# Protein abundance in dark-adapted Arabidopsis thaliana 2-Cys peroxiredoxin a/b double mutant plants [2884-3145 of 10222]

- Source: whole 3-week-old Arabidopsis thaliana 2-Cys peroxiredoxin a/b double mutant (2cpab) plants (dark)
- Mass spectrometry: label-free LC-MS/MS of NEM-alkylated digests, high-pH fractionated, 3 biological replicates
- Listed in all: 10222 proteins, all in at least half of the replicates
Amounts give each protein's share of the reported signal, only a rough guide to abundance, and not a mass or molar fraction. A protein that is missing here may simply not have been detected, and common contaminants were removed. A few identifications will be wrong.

2884. CHI (Endochitinase CHI) [O24603] — 41 ppm
2885. FAD-OXR (Berberine bridge enzyme-like 22) [Q9SUC6] — 41 ppm
2886. F26O13.220 (At3g51580) [Q9SCZ1] — 41 ppm
2887. F11M15.2 (Trafficking protein particle complex subunit) [Q9SYB8] — 41 ppm
2888. At5g59460 (At5g59460) [Q9LTI4] — 41 ppm
2889. At3g07300 (AT3G07300 protein) [B3H7H1] — 41 ppm
2890. GAPCP1 (Glyceraldehyde-3-phosphate dehydrogenase GAPCP1, chloroplastic) [Q9SAJ6] — 41 ppm
2891. FDC2 (Ferredoxin C 2, chloroplastic) [Q9C7Y4] — 41 ppm
2892. MINE1 (Cell division topological specificity factor homolog, chloroplastic) [Q9C4Z7] — 41 ppm
2893. At1g34570 (Essential protein Yae1, N-terminal) [F4HV08] — 41 ppm
2894. T1E3_120 (Duplicated homeodomain-like superfamily protein) [Q9LZ21] — 41 ppm
2895. At5g58030 (Trafficking protein particle complex subunit) [Q9FGU1] — 41 ppm
2896. ER-ANT1 (ADP,ATP carrier protein ER-ANT1) [Q8LB08] — 41 ppm
2897. At1g07750 (At1g07750/F24B9_13) [Q9LQQ3] — 41 ppm
2898. At4g30140 (GDSL esterase/lipase At4g30140) [Q9SZW7] — 41 ppm
2899. BGAL8 (Beta-galactosidase) [F4IIQ3] — 41 ppm
2900. At3g18430 (Calcineurin b subunit (Protein phosphatase 2b regulatory subunit)-like protein) [Q9LS47] — 41 ppm
2901. At3g51890 (Clathrin light chain 3) [F4J5M9] — 41 ppm
2902. AT3G04820 (Pseudouridine synthase family protein) [Q5XVC2] — 40 ppm
2903. NOT1 (Transcription regulator) [A0A1P8ARB7] — 40 ppm
2904. RAE1 (Protein RAE1) [Q38942] — 40 ppm
2905. At4g23540 (ARM repeat superfamily protein) [F4JNL5] — 40 ppm
2906. At3g61080 (Protein-ribulosamine 3-kinase, chloroplastic) [Q9LEW8] — 40 ppm
2907. STA1 (Protein STABILIZED1) [Q9ZT71] — 40 ppm
2908. UBA1 (Ubiquitin-activating enzyme E1 1) [P93028] — 40 ppm
2909. LRR-RLK (Probable leucine-rich repeat receptor-like serine/threonine-protein kinase At3g14840) [C0LGN2] — 40 ppm
2910. SRP-54C (Signal recognition particle subunit SRP54 3) [P49967] — 40 ppm
2911. At1g33490 (E3 ubiquitin-protein ligase) [Q9C803] — 40 ppm
2912. At5g59540 (1-aminocyclopropane-1-carboxylate oxidase homolog 12) [Q9LTH7] — 40 ppm
2913. AT1G78040 (Allergen, putative) [Q8LD45] — 40 ppm
2914. NCA1 (Protein NCA1) [Q9M2V1] — 40 ppm
2915. MCA23.20 (AT5g47860/MCA23_20) [Q9FIJ5] — 40 ppm
2916. At3g15680 (At3g15680) [Q9LW11] — 40 ppm
2917. NOP5-3 (Putative nucleolar protein 5-3) [O04656] — 40 ppm
2918. 4CLL5 (Peroxisomal OPC-8:0-CoA ligase 1) [Q84P21] — 40 ppm
2919. CRK14 (Cysteine-rich receptor-like protein kinase 14) [Q8H199] — 40 ppm
2920. At4g25730 (Putative rRNA methyltransferase) [F4JTD2] — 40 ppm
2921. EXO70A1 (Exocyst complex component EXO70A1) [Q9LZD3] — 40 ppm
2922. MNC6.16 (At5g53620) [Q93XY1] — 40 ppm
2923. EMB2369 (Leucine--tRNA ligase, chloroplastic/mitochondrial) [Q9XEA0] — 40 ppm
2924. At1g09870 (Multiple inositol polyphosphate phosphatase 1) [Q941B2] — 40 ppm
2925. ATERDJ2A (DnaJ / Sec63 Brl domains-containing protein) [F4HQE1] — 40 ppm
2926. BCAT4 (Methionine aminotransferase BCAT4) [Q9LE06] — 40 ppm
2927. C7A10.170 (At4g37190) [O23167] — 40 ppm
2928. At2g14110 (At2g14110) [Q6IDA8] — 40 ppm
2929. HMT-2 (Homocysteine S-methyltransferase 2) [Q9M1W4] — 40 ppm
2930. CML20 (Probable calcium-binding protein CML20) [O82659] — 40 ppm
2931. UBA2A (UBP1-associated protein 2A) [Q9LES2] — 40 ppm
2932. At2g47970 (NPL4-like protein 2) [O82264] — 40 ppm
2933. ENO1 (Enolase 1, chloroplastic) [Q9C9C4] — 40 ppm
2934. At1g73450 (Protein kinase superfamily protein) [F4HQ87] — 40 ppm
2935. PTAC13 (AT3g09210/F3L24_8) [Q94AA3] — 40 ppm
2936. EMB2750 (Pentatricopeptide repeat-containing protein At3g06430, chloroplastic) [Q9SQU6] — 40 ppm
2937. PPR287 (Tetratricopeptide repeat (TPR)-like superfamily protein) [F4J741] — 40 ppm
2938. PHB4 (Prohibitin-4, mitochondrial) [Q9LK25] — 40 ppm
2939. T29M8.1 (Ubiquinone biosynthesis protein) [Q9LMB2] — 40 ppm
2940. TBL12 (Protein trichome birefringence-like 12) [Q9FGE9] — 40 ppm
2941. MTSF1 (Tetratricopeptide repeat (TPR)-like superfamily protein) [A0A1P8AQ62] — 40 ppm
2942. MNS3 (Mannosyl-oligosaccharide 1,2-alpha-mannosidase MNS3) [Q93Y37] — 40 ppm
2943. COX5B-1 (Cytochrome c oxidase subunit 5b-1, mitochondrial) [Q9LW15] — 40 ppm
2944. RSZ22A (Serine/arginine-rich splicing factor RSZ22A) [Q9SJA6] — 40 ppm
2945. MIRO1 (Mitochondrial Rho GTPase 1) [Q8RXF8] — 40 ppm
2946. CCB3 (Protein COFACTOR ASSEMBLY OF COMPLEX C SUBUNIT B CCB3, chloroplastic) [Q8RWM7] — 40 ppm
2947. TON1A (Protein TONNEAU 1a) [Q9FQ25] — 40 ppm
2948. At1g29030 (Apoptosis inhibitory protein 5 (API5)) [A0A1P8AUI7] — 40 ppm
2949. GBF1 (G-box-binding factor 1) [P42774] — 39 ppm
2950. VHA-a2 (V-type proton ATPase subunit a2) [Q9SJT7] — 39 ppm
2951. CINV1 (Alkaline/neutral invertase CINV1) [Q9LQF2] — 39 ppm
2952. CBE1 (Chorismate synthase) [Q56YP1] — 39 ppm
2953. At1g51730 (Ubiquitin-conjugating enzyme family protein) [Q9C8I1] — 39 ppm
2954. MJJ3.7 (Signal recognition particle receptor subunit beta) [Q9FFK7] — 39 ppm
2955. PK3 (non-specific serine/threonine protein kinase) [O04265] — 39 ppm
2956. ABCF4 (ABC transporter F family member 4) [Q9M1H3] — 39 ppm
2957. HSD1 (11-beta-hydroxysteroid dehydrogenase 1A) [P0DKC5] — 39 ppm
2958. SQD2 (Sulfoquinovosyl transferase SQD2) [Q8S4F6] — 39 ppm
2959. DAC (AT3g17930/MEB5_15) [Q94BY7] — 39 ppm
2960. At2g29340 (Tropinone reductase homolog At2g29340) [F4IKM1] — 39 ppm
2961. MPP10 (M phase phosphoprotein 10) [Q9FJY5] — 39 ppm
2962. UGT78D1 (Flavonol-3-O-rhamnosyltransferase) [Q9S9P6] — 39 ppm
2963. At2g36580 (Pyruvate kinase) [Q9SJQ0] — 39 ppm
2964. At1g48450 (Alanine-tRNA ligase, putative (DUF760)) [Q9LP80] — 39 ppm
2965. VPS54 (Vacuolar protein sorting-associated protein 54, chloroplastic) [F4JT76] — 39 ppm
2966. CCT6A (T-complex protein 1 subunit zeta 1) [Q9M888] — 39 ppm
2967. OEP61 (Outer envelope protein 61) [B7ZWR6] — 39 ppm
2968. PER71 (Peroxidase 71) [Q43387] — 39 ppm
2969. ABCC4 (ABC transporter C family member 4) [Q7DM58] — 39 ppm
2970. COL5 (Zinc finger protein CONSTANS-LIKE 5) [Q9FHH8] — 39 ppm
2971. CPP1 (Protein CHAPERONE-LIKE PROTEIN OF POR1, chloroplastic) [Q9FN50] — 39 ppm
2972. CAD4 (Cinnamyl alcohol dehydrogenase 4) [P48523] — 39 ppm
2973. GGAT2 (Glutamate--glyoxylate aminotransferase 2) [Q9S7E9] — 39 ppm
2974. CBP20 (Nuclear cap-binding protein subunit 2) [Q9XFD1] — 39 ppm
2975. NOXY38 (Clustered mitochondria protein homolog) [F4J5R9] — 39 ppm
2976. RPS19 (Small ribosomal subunit protein uS19m) [P39697] — 39 ppm
2977. HEXO2 (Beta-hexosaminidase 2) [Q9SYK0] — 39 ppm
2978. AHL14 (AT-hook motif nuclear-localized protein 14) [A1L4X7] — 39 ppm
2979. NEET (CDGSH iron-sulfur domain-containing protein NEET) [Q9FLI7] — 39 ppm
2980. DABB1 (Stress-response A/B barrel domain-containing protein DABB1) [Q9SYD8] — 39 ppm
2981. At5g25520 (SPOC domain / Transcription elongation factor S-II protein) [F4JWU1] — 39 ppm
2982. At1g31850 (Probable methyltransferase PMT20) [Q9C6S7] — 39 ppm
2983. At5g03345 (Membrane magnesium transporter) [Q2HIM5] — 39 ppm
2984. DGK1 (Diacylglycerol kinase) [A0A1P8BCS4] — 39 ppm
2985. TUBA6 (Tubulin alpha-6 chain) [P29511] — 39 ppm
2986. F24G16.11 (Allyl alcohol dehydrogenase-like protein) [Q8VZ93] — 39 ppm
2987. TASH3 (SH3 domain-containing protein) [F4IL68] — 39 ppm
2988. At2g42475 (MATH domain and coiled-coil domain-containing protein At2g42475) [P0DKG6] — 39 ppm
2989. CLPD (Chaperone protein ClpD, chloroplastic) [P42762] — 39 ppm
2990. PME44 (Probable pectinesterase/pectinesterase inhibitor 44) [Q9SMY7] — 39 ppm
2991. MCTP5 (Multiple C2 domain and transmembrane region protein 5) [Q9LXU2] — 39 ppm
2992. AIPP3 (ASI1-immunoprecipitated protein 3) [Q8RXT5] — 39 ppm
2993. SYP51 (Syntaxin-51) [Q9SA23] — 39 ppm
2994. PDF1A (Peptide deformylase 1A, chloroplastic/mitochondrial) [Q9FV53] — 39 ppm
2995. At3g19650 (At3g19650) [Q9LJN1] — 39 ppm
2996. MTV1 (Protein MODIFIED TRANSPORT TO THE VACUOLE 1) [Q9C5H4] — 39 ppm
2997. AT3G22280 (Endoplasmic reticulum vesicle transporter protein) [Q94K91] — 39 ppm
2998. At1g51650 (ATP synthase subunit epsilon, mitochondrial) [Q96253] — 39 ppm
2999. PDX2 (Probable pyridoxal 5'-phosphate synthase subunit PDX2) [Q8LAD0] — 39 ppm
3000. NSN1 (Guanine nucleotide-binding protein-like NSN1) [Q9M8Z5] — 38 ppm
3001. CARK1 (Receptor-like cytoplasmic kinase 1) [Q9LUT0] — 38 ppm
3002. CSI1 (Protein CELLULOSE SYNTHASE INTERACTIVE 1) [F4IIM1] — 38 ppm
3003. PER49 (Peroxidase 49) [O23237] — 38 ppm
3004. GYRA (DNA gyrase subunit A, chloroplastic/mitochondrial) [Q9CAF6] — 38 ppm
3005. MDF20.5 (Isopentenyl-diphosphate delta-isomerase) [Q9FM77] — 38 ppm
3006. At2g27140 (At2g27140) [Q9ZVC6] — 38 ppm
3007. GGCT2;3 (Gamma-glutamylcyclotransferase 2-3) [Q84QC1] — 38 ppm
3008. CPLS1 (ATP-dependent Clp protease adapter protein CLPS1, chloroplastic) [Q9SX29] — 38 ppm
3009. MAP1D (Methionine aminopeptidase 1D, chloroplastic/mitochondrial) [Q9FV50] — 38 ppm
3010. At5g03610 (GDSL esterase/lipase At5g03610) [Q9LZS7] — 38 ppm
3011. At2g25355 (Ribosomal RNA-processing protein 40) [A8MQZ8] — 38 ppm
3012. MSH3 (DNA mismatch repair protein MSH3) [O65607] — 38 ppm
3013. At3g13860 (Chaperonin CPN60-like 2, mitochondrial) [Q93ZM7] — 38 ppm
3014. TAAC (Thylakoid ADP,ATP carrier protein, chloroplastic) [Q9M024] — 38 ppm
3015. DL4585C (Poly(U)-specific endoribonuclease-B protein) [F4JNE1] — 38 ppm
3016. VHA-B2 (V-type proton ATPase subunit B2) [Q9SZN1] — 38 ppm
3017. PMD1 (Peroxisomal and mitochondrial division factor 1) [Q9LXR8] — 38 ppm
3018. AT3G18580 (Nucleic acid-binding, OB-fold-like protein) [Q9LII1] — 38 ppm
3019. EMB140 (EMBRYO DEFECTIVE 140) [F4JQ74] — 38 ppm
3020. ACA4 (Calcium-transporting ATPase 4, plasma membrane-type) [O22218] — 38 ppm
3021. At5g66720 (Probable protein phosphatase 2C 80) [Q9LVQ8] — 38 ppm
3022. LACS7 (Long chain acyl-CoA synthetase 7, peroxisomal) [Q8LKS5] — 38 ppm
3023. VCL1 (Protein VACUOLELESS1) [Q93VQ0] — 38 ppm
3024. ETFA (Electron transfer flavoprotein subunit alpha, mitochondrial) [Q9C6I6] — 38 ppm
3025. MPH1 (Protein MAINTENANCE OF PSII UNDER HIGH LIGHT 1) [Q9FL44] — 38 ppm
3026. CAMTA3 (Calmodulin-binding transcription activator 3) [Q8GSA7] — 38 ppm
3027. At1g67900 (BTB/POZ domain-containing protein At1g67900) [Q9C9V6] — 38 ppm
3028. EBS1 (EMS-MUTAGENIZED BRI1 SUPPRESSOR 1) [A0A1P8AVX3] — 38 ppm
3029. At5g53140 (Probable protein phosphatase 2C 76) [Q94AT1] — 38 ppm
3030. CUL1 (Cullin-1) [Q94AH6] — 38 ppm
3031. MPK3 (Mitogen-activated protein kinase 3) [Q39023] — 38 ppm
3032. RH11 (DEAD-box ATP-dependent RNA helicase 11) [Q8LA13] — 38 ppm
3033. SMD3A (Small nuclear ribonucleoprotein SmD3a) [Q9S7E6] — 38 ppm
3034. RAD52-1 (DNA repair RAD52-like protein 1, mitochondrial) [Q9FVV7] — 38 ppm
3035. EMB2761 (Threonine--tRNA ligase, chloroplastic/mitochondrial 2) [F4IFC5] — 38 ppm
3036. At5g15910 (NAD(P)-binding Rossmann-fold superfamily protein) [Q949S7] — 38 ppm
3037. PAP2 (Probable inactive purple acid phosphatase 2) [Q9LMG7] — 38 ppm
3038. At3g03010 (aminoacyl-tRNA hydrolase) [Q9M8U2] — 38 ppm
3039. TIC55 (Protein TIC 55, chloroplastic) [Q9SK50] — 38 ppm
3040. FAAH (Fatty acid amide hydrolase) [Q7XJJ7] — 38 ppm
3041. At3g24190 (AT3g24190/MUJ8_17) [Q9LRN0] — 38 ppm
3042. G6PD5 (Glucose-6-phosphate 1-dehydrogenase) [A0A1I9LLZ6] — 38 ppm
3043. At4g29700 (Alkaline-phosphatase-like family protein) [Q9SU81] — 38 ppm
3044. PGDH3 (D-3-phosphoglycerate dehydrogenase 3, chloroplastic) [Q9LT69] — 38 ppm
3045. At2g26210 (Ankyrin repeat family protein) [A8MR72] — 38 ppm
3046. At3g10840 (Alpha/beta-Hydrolases superfamily protein) [A4IJ41] — 38 ppm
3047. ndhF (NAD(P)H-quinone oxidoreductase subunit 5, chloroplastic) [P56752] — 38 ppm
3048. EMB2768 (Tyrosine--tRNA ligase, chloroplastic/mitochondrial) [Q9M876] — 38 ppm
3049. At5g16450 (Putative 4-hydroxy-4-methyl-2-oxoglutarate aldolase 2) [Q9FFE0] — 38 ppm
3050. FOX1 (Berberine bridge enzyme-like 3) [Q9FZC4] — 38 ppm
3051. RLP48 (Receptor-like protein 48) [F4JTU7] — 38 ppm
3052. At5g02940 (Putative ion channel POLLUX-like 1) [Q8VZM7] — 38 ppm
3053. CNGC1 (Cyclic nucleotide-gated ion channel 1) [O65717] — 38 ppm
3054. RABC1 (Ras-related protein RABC1) [O23657] — 38 ppm
3055. LIGB (Extradiol ring-cleavage dioxygenase) [Q949R4] — 38 ppm
3056. WDS (WD repeat-containing protein WDS homolog) [Q9FND4] — 37 ppm
3057. PDH-E1 BETA (Pyruvate dehydrogenase E1 component subunit beta-2, chloroplastic) [Q9C6Z3] — 37 ppm
3058. MCL19.12 (Guanylate-binding family protein) [F4KG14] — 37 ppm
3059. ACP3 (Acyl carrier protein 3, chloroplastic) [P25702] — 37 ppm
3060. PLC2 (Phosphoinositide phospholipase C 2) [Q39033] — 37 ppm
3061. At1g53790 (F-box and associated interaction domains-containing protein) [B3H7F2] — 37 ppm
3062. ALDH7B4 (Aldehyde dehydrogenase family 7 member B4) [Q9SYG7] — 37 ppm
3063. MOB1A (MOB kinase activator-like 1A) [Q9FHI1] — 37 ppm
3064. COG4 (Conserved oligomeric Golgi complex subunit 4) [Q8L838] — 37 ppm
3065. AT2G28240 (ATP-dependent helicase family protein) [Q84JK0] — 37 ppm
3066. NUDT3 (Nudix hydrolase 3) [Q8L831] — 37 ppm
3067. At5g16810/F5E19_150 (Protein kinase superfamily protein) [Q8GWD0] — 37 ppm
3068. At5g66470 (GTPase ERA-like, chloroplastic) [Q8VZ74] — 37 ppm
3069. At1g22430 (Alcohol dehydrogenase-like 1) [Q9SK86] — 37 ppm
3070. CYP706A6 (At4g12320) [Q66GJ1] — 37 ppm
3071. GSNAP (Gamma-soluble NSF attachment protein) [A0A1P8B661] — 37 ppm
3072. At1g79720 (At1g79720) [Q8RX60] — 37 ppm
3073. TMK4 (Receptor-like kinase TMK4) [Q9LK43] — 37 ppm
3074. PCMP-H42 (Pentatricopeptide repeat-containing protein At4g13650) [Q9SVP7] — 37 ppm
3075. KIN14A (Kinesin-like protein KIN-14A) [Q9LX99] — 37 ppm
3076. CEL1 (Endoglucanase 8) [Q9CAC1] — 37 ppm
3077. F27K19_190 (Transmembrane protein) [Q9LY44] — 37 ppm
3078. NBP35 (Cytosolic Fe-S cluster assembly factor NBP35) [Q8H1Q2] — 37 ppm
3079. DRP2A (Dynamin-2A) [Q9SE83] — 37 ppm
3080. CHR4 (Protein CHROMATIN REMODELING 4) [F4KBP5] — 37 ppm
3081. MFP2 (Peroxisomal fatty acid beta-oxidation multifunctional protein MFP2) [Q9ZPI5] — 37 ppm
3082. MSI4 (WD-40 repeat-containing protein MSI4) [O22607] — 37 ppm
3083. PAO3 (Polyamine oxidase 3) [Q9LYT1] — 37 ppm
3084. PUR3 (Phosphoribosylglycinamide formyltransferase, chloroplastic) [P52422] — 37 ppm
3085. CUTA (Protein CutA, chloroplastic) [P93009] — 37 ppm
3086. FAD7 (sn-2 acyl-lipid omega-3 desaturase (ferredoxin), chloroplastic) [P46310] — 37 ppm
3087. CBF5 (H/ACA ribonucleoprotein complex subunit 4) [Q9LD90] — 37 ppm
3088. TOPP3 (Serine/threonine-protein phosphatase PP1 isozyme 3) [P48483] — 37 ppm
3089. HINT4 (Histidine triad nucleotide-binding 4) [A0A1P8B7J6] — 37 ppm
3090. PDP2 (PWWP domain-containing protein 2) [Q9SF36] — 37 ppm
3091. LACS6 (Long chain acyl-CoA synthetase 6, peroxisomal) [Q8LPS1] — 37 ppm
3092. GCP3 (Gamma-tubulin complex component 3) [Q9FG37] — 37 ppm
3093. At1g18440 (Peptidyl-tRNA hydrolase, chloroplastic) [Q8GW64] — 37 ppm
3094. PDE318 (P-loop containing nucleoside triphosphate hydrolases superfamily protein) [A0A1P8AP55] — 37 ppm
3095. PRA1B4 (PRA1 family protein B4) [O80915] — 37 ppm
3096. SVR1 (Putative ribosomal large subunit pseudouridine synthase SVR1, chloroplastic) [Q8L960] — 37 ppm
3097. FAD8 (Temperature-sensitive sn-2 acyl-lipid omega-3 desaturase (ferredoxin), chloroplastic) [P48622] — 37 ppm
3098. LARP1C (La-related protein 1C) [Q94K80] — 37 ppm
3099. At3g04650 (AT3g04650/F7O18_13) [Q9SR09] — 37 ppm
3100. B'ZETA (Serine/threonine protein phosphatase 2A 59 kDa regulatory subunit B' zeta isoform) [Q9LVE2] — 37 ppm
3101. PUB13 (U-box domain-containing protein 13) [Q9SNC6] — 37 ppm
3102. SBT1.3 (Subtilisin-like protease SBT1.3) [Q9FLI4] — 37 ppm
3103. DMR6 (Protein DOWNY MILDEW RESISTANCE 6) [Q9FLV0] — 37 ppm
3104. SKS6 (SKU5-similar 6) [F4I7X1] — 37 ppm
3105. NUG2 (Nuclear/nucleolar GTPase 2) [Q9C923] — 37 ppm
3106. PER30 (Peroxidase 30) [Q9LSY7] — 37 ppm
3107. At4g26130 (AT4g26130/F20B18_240) [Q9SZI4] — 37 ppm
3108. At3g58180 (Deoxyhypusine hydroxylase) [Q94JW0] — 36 ppm
3109. CGR3 (Probable pectin methylesterase CGR3) [Q0WPN7] — 36 ppm
3110. EX1 (Protein EXECUTER 1, chloroplastic) [Q93YW0] — 36 ppm
3111. F3A4.130 (At3g50050) [Q9SN13] — 36 ppm
3112. At3g46100 (Histidine--tRNA ligase, chloroplastic/mitochondrial) [O82413] — 36 ppm
3113. LHCB1.3 (Chlorophyll a-b binding protein 1, chloroplastic) [P04778] — 36 ppm
3114. At5g03900 (Uncharacterized protein At5g03900, chloroplastic) [Q8GW20] — 36 ppm
3115. PTAC14 (Protein PLASTID TRANSCRIPTIONALLY ACTIVE 14) [Q84JF5] — 36 ppm
3116. AT3G28460 (Methyltransferase) [Q9LSI8] — 36 ppm
3117. AT4G28740 (LOW PSII ACCUMULATION-like protein) [F4JM22] — 36 ppm
3118. At3g51950 (Zinc finger CCCH domain-containing protein 46) [Q9SV09] — 36 ppm
3119. MTK (Methylthioribose kinase) [Q9C6D2] — 36 ppm
3120. LYSA1 (Diaminopimelate decarboxylase 1, chloroplastic) [Q949X7] — 36 ppm
3121. MIO24.2 (At5g51840) [Q2HIW6] — 36 ppm
3122. At3g19740 (P-loop containing nucleoside triphosphate hydrolases superfamily protein) [F4JCC9] — 36 ppm
3123. At4g35850 (Pentatricopeptide repeat-containing protein At4g35850, mitochondrial) [Q8VYR5] — 36 ppm
3124. PFD2 (Prefoldin subunit 2) [Q9LJ98] — 36 ppm
3125. KLCR1 (Protein KINESIN LIGHT CHAIN-RELATED 1) [O81629] — 36 ppm
3126. MLH3 (MUTL protein homolog 3) [A0A1P8B434] — 36 ppm
3127. G6PD6 (Glucose-6-phosphate 1-dehydrogenase 6, cytoplasmic) [Q9FJI5] — 36 ppm
3128. SAD2 (Importin beta-like SAD2) [F4IRR2] — 36 ppm
3129. SDH2-2 (Succinate dehydrogenase [ubiquinone] iron-sulfur subunit 2, mitochondrial) [Q8LB02] — 36 ppm
3130. PDAT1 (Phospholipid:diacylglycerol acyltransferase 1) [Q9FNA9] — 36 ppm
3131. FAH (Fumarylacetoacetase) [Q8RW90] — 36 ppm
3132. At1g64390 (Endoglucanase 6) [Q42059] — 36 ppm
3133. TPS27 (1,8-cineole synthase 1, chloroplastic) [P0DI76] — 36 ppm
3134. NUDT7 (Nudix hydrolase 7) [Q9SU14] — 36 ppm
3135. At5g46420 (16S rRNA processing protein RimM family) [Q9FHG3] — 36 ppm
3136. BT1 (Adenine nucleotide transporter BT1, chloroplastic/mitochondrial) [Q9SUV1] — 36 ppm
3137. MGD1 (monogalactosyldiacylglycerol synthase) [A0A1P8B6W3] — 36 ppm
3138. CRTISO (Prolycopene isomerase, chloroplastic) [Q9M9Y8] — 36 ppm
3139. At5g48680 (At5g48680) [Q52K85] — 36 ppm
3140. SC3 (Secretory carrier-associated membrane protein) [F4HTI7] — 36 ppm
3141. PAI2 (N-(5'-phosphoribosyl)anthranilate isomerase 2, chloroplastic) [Q42527] — 36 ppm
3142. DRP3B (Dynamin-related protein 3B) [Q8LFT2] — 36 ppm
3143. DEK1 (DEK domain-containing chromatin-associated protein 1) [Q9SMM8] — 36 ppm
3144. FHY1 (Haloacid dehalogenase-like hydrolase (HAD) superfamily protein) [F4HQA8] — 36 ppm
3145. At3g27570 (Sucrase/ferredoxin-like family protein) [F4IWK4] — 36 ppm